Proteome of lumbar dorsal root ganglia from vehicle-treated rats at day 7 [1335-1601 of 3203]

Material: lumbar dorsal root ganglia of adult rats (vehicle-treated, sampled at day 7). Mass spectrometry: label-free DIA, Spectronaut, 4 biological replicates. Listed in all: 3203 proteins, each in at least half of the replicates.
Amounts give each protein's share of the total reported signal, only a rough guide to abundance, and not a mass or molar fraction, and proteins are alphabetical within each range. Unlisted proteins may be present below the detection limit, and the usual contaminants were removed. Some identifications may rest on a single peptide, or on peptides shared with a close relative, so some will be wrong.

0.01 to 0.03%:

| gene name | protein id | name |
| --- | --- | --- |
| Abracl | D3ZSL2 | ABRA C-terminal-like |
| Acads | P15651 | Short-chain specific acyl-CoA dehydrogenase, mitochondrial |
| Aco1 | G3V6S2 | Cytoplasmic aconitate hydratase |
| Acox1 | P07872 | Peroxisomal acyl-coenzyme A oxidase 1 |
| Acsl1 | P18163 | Long-chain-fatty-acid--CoA ligase 1 |
| Acsl6 | A0A0A6YYM0 | Long-chain-fatty-acid--CoA ligase 6 |
| Acss2 | G3V9U0 | Acyl-CoA synthetase short-chain family member 2 |
| Actr10 | Q5M9F7 | ARP10 actin-related protein 10 homolog (S. cerevisiae) |
| Adk | Q64640 | Adenosine kinase |
| Adpgk | G3V784 | ADP-dependent glucokinase |
| Agpat1 | Q6MG85 | 1-acyl-sn-glycerol-3-phosphate acyltransferase |
| Agt | P01015 | Angiotensinogen |
| Ahcyl1 | B5DFN2 | S-adenosylhomocysteine hydrolase-like protein 1 |
| Ap3b2 | D4AE00 | AP-3 complex subunit beta |
| Apex1 | P43138 | DNA repair nuclease/redox regulator APEX1 |
| App | P08592 | Amyloid-beta precursor protein |
| Arfgef2 | Q7TSU1 | Brefeldin A-inhibited guanine nucleotide-exchange protein 2 |
| Arhgdib | Q5M860 | Rho GDP dissociation inhibitor beta |
| Arpc3 | B2GV73 | Actin-related protein 2/3 complex subunit 3 |
| Arpc5l | A1L108 | Actin-related protein 2/3 complex subunit 5-like protein |
| Asph | A0A096MJA9 | Aspartate-beta-hydroxylase |
| Atad1 | Q505J9 | Outer mitochondrial transmembrane helix translocase |
| Atad3a | Q3KRE0 | ATPase family AAA domain-containing protein 3A |
| Atl1 | Q6PST4 | Atlastin-1 |
| Atp1b2 | Q5M9H4 | Sodium/potassium-transporting ATPase subunit beta |
| Atp2b4 | Q64542 | Plasma membrane calcium-transporting ATPase 4 |
| Atp6v0d1 | Q5M7T6 | V-type proton ATPase subunit |
| B3gat3 | B2GV35 | Galactosylgalactosylxylosylprotein 3-beta-glucuronosyltransferase |
| Bag6 | Q6MG49 | Large proline-rich protein BAG6 |
| Bcat1 | P54690 | Branched-chain-amino-acid aminotransferase, cytosolic |
| Bpgm | Q6P6G4 | Phosphoglycerate mutase |
| Bpnt1 | Q9Z1N4 | 3'(2'),5'-bisphosphate nucleotidase 1 |
| Brox | Q4V8K5 | BRO1 domain-containing protein BROX |
| Btf3 | Q5U3Y8 | Transcription factor BTF3 |
| Btf3l4 | D4A3I4 | Transcription factor BTF3 |
| Cacybp | Q6AYK6 | Calcyclin-binding protein |
| Cadm1 | Q6AYP5 | Cell adhesion molecule 1 |
| Calb2 | P47728 | Calretinin |
| Camk2d | P15791 | Calcium/calmodulin-dependent protein kinase type II subunit delta |
| Camk2g | P11730 | Calcium/calmodulin-dependent protein kinase type II subunit gamma |
| Ccar2 | F1LM55 | Cell cycle and apoptosis regulator 2 |
| Ccdc6 | D4AEK9 | Coiled-coil domain-containing 6 |
| Ccdc92 | D3ZBX9 | Coiled-coil domain-containing 92 |
| Cdk16 | Q63686 | Cyclin-dependent kinase 16 |
| Cfh | F1M983 | Complement factor H |
| Chchd6 | D4A7N1 | MICOS complex subunit Mic25 |
| Chl1 | M0RC17 | Cell adhesion molecule L1-like |
| Chmp4b | M0RCH6 | Uncharacterized protein |
| Chmp5 | Q4QQV8 | Charged multivesicular body protein 5 |
| Cirbp | P60825 | Cold-inducible RNA-binding protein |
| Clasp1 | F1LNQ9 | Cytoplasmic linker-associated protein 1 |
| Clint1 | Q6DGF2 | Clathrin interactor 1 |
| Clu | P05371 | Clusterin |
| Cmas | Q5M963 | Cytidine monophosphate N-acetylneuraminic acid synthetase |
| Cmpk1 | Q4KM73 | UMP-CMP kinase |
| Cmtm5 | A0A096MJN8 | CKLF-like MARVEL transmembrane domain-containing 5 |
| Cmtm6 | Q7TNZ9 | CKLF-like MARVEL transmembrane domain-containing 6 |
| Cnrip1 | Q5M7A7 | CB1 cannabinoid receptor-interacting protein 1 |
| Col5a1 | Q9JI03 | Collagen alpha-1(V) chain |
| Col6a5 | A0A0G2JTX7 | Collagen type VI alpha 5 chain |
| Comt | P22734 | Catechol O-methyltransferase |
| Comtd1 | D3ZM21 | Catechol-O-methyltransferase domain containing 1 (Predicted), isoform CRA_a |
| Cope | G3V8Q1 | Coatomer subunit epsilon |
| Cops2 | P61203 | COP9 signalosome complex subunit 2 |
| Cops7a | G3V8Z9 | COP9 signalosome subunit 7A |
| Crk | Q63768 | Adapter molecule crk |
| Csnk1a1 | P97633 | Casein kinase I isoform alpha |
| Csnk2b | P67874 | Casein kinase II subunit beta |
| Ctsz | Q9R1T3 | Cathepsin Z |
| Czib | Q498R7 | CXXC motif containing zinc binding protein |
| Dazap1 | Q4KLZ3 | DAZ associated protein 1, isoform CRA_a |
| Dctn3 | D4A1B8 | Dynactin subunit 3 |
| Dctn6 | D4ADD8 | Dynactin 6 (Predicted), isoform CRA_b |
| Ddi2 | Q4V8J5 | DNA damage-inducible 1 homolog 2 |
| Decr1 | Q64591 | 2,4-dienoyl-CoA reductase [(3E)-enoyl-CoA-producing], mitochondrial |
| Degs1 | Q5XIF5 | Sphingolipid delta(4)-desaturase DES1 |
| Dguok | A0A0G2K478 | Deoxyguanosine kinase |
| Dhx15 | D3ZD97 | DEAH (Asp-Glu-Ala-His) box polypeptide 15 (Predicted), isoform CRA_b |
| Diras1 | D4A304 | DIRAS family GTPase 1 |
| Dnaja1 | P63036 | DnaJ homolog subfamily A member 1 |
| Echdc1 | Q6AYG5 | Ethylmalonyl-CoA decarboxylase |
| Eea1 | A0A0G2K051 | Early endosome antigen 1 |
| Eftud2 | F1LM66 | Elongation factor Tu GTP-binding domain-containing 2 |
| Ehd1 | Q641Z6 | EH domain-containing protein 1 |
| Eif2b5 | Q64350 | Translation initiation factor eIF2B subunit epsilon |
| Eif3k | A0A0G2JU77 | Eukaryotic translation initiation factor 3 subunit K |
| Eif3l | G3V7G9 | Eukaryotic translation initiation factor 3, subunit 6 interacting protein |
| Eif4a3 | Q3B8Q2 | Eukaryotic initiation factor 4A-III |
| Eif6 | Q3KRD8 | Eukaryotic translation initiation factor 6 |
| Eipr1 | Q5PPK9 | EARP and GARP complex-interacting protein 1 |
| Emc3 | Q5U2V8 | ER membrane protein complex subunit 3 |
| Eps15l1 | D3ZJR1 | Epidermal growth factor receptor pathway substrate 15-like 1 |
| Ergic1 | F1LU48 | Endoplasmic reticulum-golgi intermediate compartment 1 |
| Esyt2 | D3ZJ32 | Extended synaptotagmin 2 |
| F13a1 | O08619 | Coagulation factor XIII A chain |
| Faf2 | A0A0G2JTA0 | FAS-associated factor 2 |
| Fahd2a | B2RYW9 | Oxaloacetate tautomerase Fahd2a, mitochondrial |
| Fam49b | B2GUZ9 | Fam49b protein |
| Fdft1 | Q02769 | Squalene synthase |
| Fkbp15 | D4AE06 | Peptidylprolyl isomerase |
| Fmnl2 | A0A0G2K132 | Formin-like 2 |
| Fnbp1 | Q8R511 | Formin-binding protein 1 |
| Fstl1 | Q62632 | Follistatin-related protein 1 |
| Fxr1 | Q5XI81 | RNA-binding protein FXR1 |
| Galm | Q66HG4 | Galactose mutarotase |
| Gas7 | M0RD55 | Growth arrest-specific protein 7 |
| Gla | D3ZJF9 | Alpha-galactosidase |
| Gmppb | D4A746 | GDP-mannose pyrophosphorylase B |
| Gnai1 | P10824 | Guanine nucleotide-binding protein G(i) subunit alpha-1 |
| Gosr2 | O35165 | Golgi SNAP receptor complex member 2 |
| Gphn | Q03555 | Gephyrin |
| Gpx4 | P36970 | Phospholipid hydroperoxide glutathione peroxidase |
| Gpx7 | D3ZQI1 | Glutathione peroxidase |
| Hacd3 | D4ABI7 | Very-long-chain (3R)-3-hydroxyacyl-CoA dehydratase |
| Hcfc1 | D3ZN95 | Host cell factor 1 |
| Hexb | Q6AXR4 | Beta-hexosaminidase subunit beta |
| Hint2 | D4AB01 | Histidine triad nucleotide binding protein 2 (Predicted), isoform CRA_a |
| Hnrnpdl | A0A0G2KAZ7 | Heterogeneous nuclear ribonucleoprotein D-like |
| Hnrnpul2 | D4ABT8 | Heterogeneous nuclear ribonucleoprotein U-like 2 |
| Hpcal1 | P62749 | Hippocalcin-like protein 1 |
| Hsd17b11 | Q6AYS8 | Estradiol 17-beta-dehydrogenase 11 |
| Hsdl2 | Q4V8F9 | Hydroxysteroid dehydrogenase-like protein 2 |
| Iah1 | Q711G3 | Isoamyl acetate-hydrolyzing esterase 1 homolog |
| Iars2 | A0A0G2K261 | Isoleucyl-tRNA synthetase 2, mitochondrial |
| Idi1 | O35760 | Isopentenyl-diphosphate Delta-isomerase 1 |
| Ighm | F1LPW0 | Immunoglobulin heavy constant mu |
| Ilvbl | D4ACG2 | IlvB (Bacterial acetolactate synthase)-like (Predicted), isoform CRA_c |
| Iqgap2 | F1LW74 | IQ motif-containing GTPase-activating protein 2 |
| Iscu | B2RZ79 | Iron-sulfur cluster assembly enzyme |
| Kank2 | D3ZD05 | KN motif and ankyrin repeat domain-containing protein 2 |
| Kank4 | D4A6X3 | KN motif and ankyrin repeat domains 4 |
| Kcnj10 | P49655 | ATP-sensitive inward rectifier potassium channel 10 |
| Kif13b | A0A0G2K8Z9 | Kinesin family member 13B |
| Kif5a | A0A0G2K0Q2 | Kinesin heavy chain isoform 5A |
| Lgals3 | P08699 | Galectin-3 |
| Limch1 | F1M392 | LIM and calponin homology domains 1 |
| Lman2 | B0BNG3 | Lectin, mannose-binding 2 |
| LOC100912599 | D3ZCZ9 | NADH dehydrogenase [ubiquinone] iron-sulfur protein 6, mitochondrial |
| Lonp1 | Q924S5 | Lon protease homolog, mitochondrial |
| Lrp1 | G3V928 | Prolow-density lipoprotein receptor-related protein 1 |
| Lypla2 | Q9QYL8 | Acyl-protein thioesterase 2 |
| Map7d1 | D4A644 | MAP7 domain-containing 1 |
| Mccc1 | Q5I0C3 | Methylcrotonoyl-CoA carboxylase subunit alpha, mitochondrial |
| Mcpt1 | P09650 | Mast cell protease 1 |
| Mcts1 | Q4G009 | Malignant T-cell-amplified sequence 1 |
| Mical1 | D3ZBP4 | [F-actin]-monooxygenase MICAL1 |
| Mob4 | Q9QYW3 | MOB-like protein phocein |
| Mtx2 | Q5U1Z9 | Metaxin 2 |
| Mup4 | Q9JJH9 | Alpha-2u globulin |
| Mvd | Q62967 | Diphosphomevalonate decarboxylase |
| Mvk | P17256 | Mevalonate kinase |
| Myl9 | B0BMS8 | Myl9 protein |
| Naa15 | D3ZD89 | N(alpha)-acetyltransferase 15, NatA auxiliary subunit |
| Ncln | Q5XIA1 | BOS complex subunit NCLN |
| Ndrg4 | Q9Z2L9 | Protein NDRG4 |
| Ndufa5 | Q63362 | NADH dehydrogenase [ubiquinone] 1 alpha subcomplex subunit 5 |
| Ndufb8 | B2RYS8 | NADH dehydrogenase [ubiquinone] 1 beta subcomplex subunit 8, mitochondrial |
| Ndufb9 | B2RYW3 | NADH dehydrogenase (Ubiquinone) 1 beta subcomplex, 9 |
| Ndufs7 | Q5RJN0 | NADH dehydrogenase (Ubiquinone) Fe-S protein 7 |
| Nedd4l | F1LRN8 | Neural precursor cell-expressed, developmentally down-regulated 4-like, E3 ubiquitin protein ligase |
| Nfic | O70188 | Nuclear factor 1 |
| Nme1 | Q05982 | Nucleoside diphosphate kinase A |
| Nmt1 | Q8K1Q0 | Glycylpeptide N-tetradecanoyltransferase 1 |
| Npc2 | F7FJQ3 | NPC intracellular cholesterol transporter 2 |
| Nudt21 | Q4KM65 | Cleavage and polyadenylation specificity factor subunit 5 |
| Opa1 | Q2TA68 | Dynamin-like GTPase OPA1, mitochondrial |
| Pabpc4 | G3V9N0 | Polyadenylate-binding protein |
| Pacsin1 | Q9Z0W5 | Protein kinase C and casein kinase substrate in neurons protein 1 |
| Pafah1b2 | O35264 | Platelet-activating factor acetylhydrolase IB subunit alpha2 |
| Pcbp4 | D3ZCS3 | Poly(rC)-binding protein 4 |
| Pcolce | O08628 | Procollagen C-endopeptidase enhancer 1 |
| Pde6d | D3ZRD3 | Retinal rod rhodopsin-sensitive cGMP 3',5'-cyclic phosphodiesterase subunit delta |
| Pecr | Q9WVK3 | Peroxisomal trans-2-enoyl-CoA reductase |
| Pepd | Q5I0D7 | Xaa-Pro dipeptidase |
| Pex5l | Q925N3 | PEX5-related protein |
| Pfas | A0A0G2JTN4 | Phosphoribosylformylglycinamidine synthase |
| Pfdn2 | B0BN18 | Prefoldin subunit 2 |
| Pgm3 | B2RYN0 | Phosphoacetylglucosamine mutase |
| Pgrmc2 | Q5XIU9 | Membrane-associated progesterone receptor component 2 |
| Phf5a | P83871 | PHD finger-like domain-containing protein 5A |
| Phpt1 | D3ZP47 | Phosphohistidine phosphatase 1 |
| Picalm | O55012 | Phosphatidylinositol-binding clathrin assembly protein |
| Pin1 | B0BNL2 | Peptidyl-prolyl cis-trans isomerase |
| Pip4k2b | O88377 | Phosphatidylinositol 5-phosphate 4-kinase type-2 beta |
| Plaa | P54319 | Phospholipase A-2-activating protein |
| Plbd2 | Q4QQW8 | Putative phospholipase B-like 2 |
| Plekha4 | P60669 | Pleckstrin homology domain-containing family A member 4 |
| Plin3 | M0RA08 | Perilipin |
| Pon2 | Q6AXM8 | Serum paraoxonase/arylesterase 2 |
| Ppm1a | P20650 | Protein phosphatase 1A |
| Ppp2r2a | P36876 | Serine/threonine-protein phosphatase 2A 55 kDa regulatory subunit B alpha isoform |
| Ppp2r5b | Q80W83 | Serine/threonine-protein phosphatase 2A 56 kDa regulatory subunit beta isoform |
| Ppp3r1 | P63100 | Calcineurin subunit B type 1 |
| Ppp5c | P53042 | Serine/threonine-protein phosphatase 5 |
| Ppt1 | P45479 | Palmitoyl-protein thioesterase 1 |
| Prep | O70196 | Prolyl endopeptidase |
| Prkar2b | P12369 | cAMP-dependent protein kinase type II-beta regulatory subunit |
| Prmt1 | Q63009 | Protein arginine N-methyltransferase 1 |
| Prps1 | P60892 | Ribose-phosphate pyrophosphokinase 1 |
| Prpsap2 | O08618 | Phosphoribosyl pyrophosphate synthase-associated protein 2 |
| Psat1 | A0A0G2K931 | Phosphoserine aminotransferase |
| Psmb10 | Q4KM35 | Proteasome subunit beta type-10 |
| Psmb2 | P40307 | Proteasome subunit beta type-2 |
| Psmb3 | P40112 | Proteasome subunit beta type-3 |
| Psmd9 | Q9WTV5 | 26S proteasome non-ATPase regulatory subunit 9 |
| Psme1 | Q6P9V7 | Proteasome (Prosome, macropain) activator subunit 1 |
| Pspc1 | Q4KLH4 | Paraspeckle component 1 |
| Psph | Q5M819 | Phosphoserine phosphatase |
| Ptbp1 | Q00438 | Polypyrimidine tract-binding protein 1 |
| Puf60 | Q9WV25 | Poly(U)-binding-splicing factor PUF60 |
| Pvalb | P02625 | Parvalbumin alpha |
| Pycr2 | Q6AY23 | Pyrroline-5-carboxylate reductase 2 |
| Qki | Q91XU1 | KH domain-containing RNA-binding protein QKI |
| Qprt | Q5I0M2 | Nicotinate-nucleotide pyrophosphorylase [carboxylating] |
| Ralb | P36860 | Ras-related protein Ral-B |
| Rbbp4 | B5DFB2 | RB-binding protein 4, chromatin-remodeling factor |
| Rbp4 | P04916 | Retinol-binding protein 4 |
| Rcc2 | F1LVV4 | Regulator of chromosome condensation 2 |
| Rcn3 | I6L9G5 | Reticulocalbin-3 |
| Reep1 | D4A193 | Receptor expression-enhancing protein |
| Rhog | Q32PX6 | Ras homolog family member G |
| Rida | P52759 | 2-iminobutanoate/2-iminopropanoate deaminase |
| Sae1 | Q6AXQ0 | SUMO-activating enzyme subunit 1 |
| Sar1a | Q6AY18 | SAR1 gene homolog A (S. cerevisiae), isoform CRA_b |
| Sbds | Q5RK30 | Ribosome maturation protein SBDS |
| Sec61b | B2RZD1 | Protein transport protein Sec61 subunit beta |
| Sec62 | Q7TP42 | Translocation protein SEC62 |
| Selenof | Q923V8 | Selenoprotein F |
| Septin11 | B3GNI6 | Septin-11 |
| Setd7 | D4ADE5 | Histone-lysine N-methyltransferase SETD7 |
| Sf3b6 | M0R835 | Splicing factor 3B, subunit 6 |
| Sfxn1 | Q63965 | Sideroflexin-1 |
| Sh3gl2 | O35179 | Endophilin-A1 |
| Sh3glb2 | A0A0G2K9P4 | Endophilin-B2 |
| Sirt2 | Q5RJQ4 | NAD-dependent protein deacetylase sirtuin-2 |
| Slc12a2 | E9PTX9 | Solute carrier family 12 member 2 |
| Sntb2 | D3ZMX6 | Syntrophin, beta 2 |
| Snx5 | B1H267 | Sorting nexin-5 |
| Spart | E9PT90 | Spartin |
| Spcs1 | D3ZFK5 | Signal peptidase complex subunit 1 |
| Srp68 | B2RYI2 | Signal recognition particle subunit SRP68 |
| Stim1 | P84903 | Stromal interaction molecule 1 |
| Stub1 | A6HD62 | E3 ubiquitin-protein ligase CHIP |
| Stx6 | Q63635 | Syntaxin-6 |
| Stx7 | O70257 | Syntaxin-7 |
| Syp | P07825 | Synaptophysin |
| Tarsl2 | Q5XI17 | Threonyl-tRNA synthetase-like 2 |
| Tbcd | F1M1D5 | Tubulin folding cofactor D |
| Tcp11l1 | A0A0G2K6F1 | T-complex 11-like 1 |
| Timm50 | D3ZJX5 | Mitochondrial import inner membrane translocase subunit TIM50 |
| Tmco1 | Q5I0H4 | Calcium load-activated calcium channel |
| Tmed7 | D3ZTX0 | Transmembrane emp24 domain-containing protein 7 |
| Tmem33 | Q9Z142 | Transmembrane protein 33 |
| Tmem43 | Q5XIP9 | Transmembrane protein 43 |
| Tmx1 | Q52KJ9 | Thioredoxin domain containing 1 |
| Tmx3 | M0R402 | Thioredoxin-related transmembrane protein 3 |
| Tpd52l2 | Q6PCT3 | Tumor protein D54 |
| Tpm1 | P04692 | Tropomyosin alpha-1 chain |
| Tsn | A0A1B0GWQ7 | Translin |
| Txnrd1 | O89049 | Thioredoxin reductase 1, cytoplasmic |
| Ube2k | D3ZXS8 | Huntingtin interacting protein 2 (Predicted), isoform CRA_a |
| Ublcp1 | Q5FWT7 | Ubiquitin-like domain-containing CTD phosphatase 1 |
| Ubxn1 | Q499N6 | UBX domain-containing protein 1 |
| Upf1 | A0A0U1RS25 | UPF1, RNA helicase and ATPase |
| Vbp1 | M0R919 | Prefoldin subunit 3 |
| Vps4a | Q793F9 | Vacuolar protein sorting-associated protein 4A |
| Zfr | A0A0H2UHJ5 | Zinc finger RNA-binding protein |